Title: Nucleoporin POM33 (POM33), Chaetomium thermophilum

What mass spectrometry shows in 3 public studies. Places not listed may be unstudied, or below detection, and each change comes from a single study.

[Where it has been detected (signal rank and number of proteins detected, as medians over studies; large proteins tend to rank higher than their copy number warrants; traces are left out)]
- cultured cells; #680 of 5000 (1 study)
- mycelium; #1500 of 3700 (1 study)

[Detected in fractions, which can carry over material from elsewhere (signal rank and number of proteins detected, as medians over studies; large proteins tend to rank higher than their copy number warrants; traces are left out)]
- cultured cells, high-molecular-weight SEC fractions; #440 of 3000 (1 study)